Xenopus tropicalis ATPase GET3 (get3) [F6VBC0]

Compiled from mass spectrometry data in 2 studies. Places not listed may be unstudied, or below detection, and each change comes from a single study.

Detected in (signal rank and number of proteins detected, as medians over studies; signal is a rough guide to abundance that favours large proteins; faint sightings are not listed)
embryo [#740 of 1900 (1 study)]
toe tip with claw [#1400 of 2100 (1 study)]
back skin [#1400 of 2100 (1 study)]
toe tip [#1600 of 2300 (1 study)]